MAN2B1 Lysosomal alpha-mannosidase, Bos taurus [Q29451]

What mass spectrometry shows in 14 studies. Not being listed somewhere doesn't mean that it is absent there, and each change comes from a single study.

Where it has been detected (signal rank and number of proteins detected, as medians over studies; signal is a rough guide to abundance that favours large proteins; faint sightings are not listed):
* yogurt (microbial community with Bos taurus); #160 of 580 (1 study)
* liver; #210 of 720 (1 study)
* milk; #210 of 410 (2 studies, 190 to 230)
* milk (Bos mutus with Bos taurus); #210 of 410 (1 study)
* rumen wall; #260 of 560 (1 study)
* blood serum; #230 of 400 (1 study)
* kefir (microbial community with Bos taurus); #250 of 390 (1 study)
* kidney; #970 of 5200 (1 study)
* cottage cheese (microbial community with Bos taurus); #420 of 700 (1 study)
* anterior pituitary; #1000 of 3800 (1 study)
* peripheral blood lymphocytes; #740 of 1900 (1 study)
* blastocyst; #840 of 2000 (1 study)
* Brie cheese (microbial community with Bos taurus); #710 of 1400 (1 study)
* 8-12 cell embryo; #780 of 1600 (1 study)
* milk somatic cells; #820 of 1500 (1 study)
* arcuate nucleus; #1600 of 4300 (1 study)
* myoblasts; #2400 of 4800 (1 study)
* testis; #2300 of 4400 (1 study)
* rumen epithelium; #2000 of 3000 (1 study)

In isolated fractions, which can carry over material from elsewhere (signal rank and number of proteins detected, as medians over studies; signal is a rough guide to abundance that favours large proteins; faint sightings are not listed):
* fetal bovine serum, small extracellular vesicles; #76 of 800 (1 study)

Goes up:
* conventional differentiation medium vs undifferentiated myoblasts in myoblast medium, in primary bovine myoblast lines derived from skeletal muscle and expanded in culture: 3.3x (n=2)

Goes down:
* high plane of nutrition vs moderate plane of nutrition, in anterior pituitary gland of 21-week-old Angus heifer calves: 1.8x (n=12)
* heat inactivation after EV depletion vs no heat inactivation, in small extracellular vesicles isolated by ultracentrifugation from foetal bovine serum: 1.8x (n=3)